# RAB13, Ras-related protein Rab-13 in Equus caballus

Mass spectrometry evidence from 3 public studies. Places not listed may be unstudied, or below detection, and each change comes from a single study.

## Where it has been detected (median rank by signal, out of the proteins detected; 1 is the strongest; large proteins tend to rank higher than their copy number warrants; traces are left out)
articular cartilage  rank 1200 of 3000 (1 study)
superficial digital flexor tendon  rank 2100 of 4600 (1 study)
common digital extensor tendon  rank 2000 of 3800 (1 study)
deep digital flexor tendon  rank 2100 of 3900 (1 study)
myofibroblasts  rank 1900 of 3200 (1 study)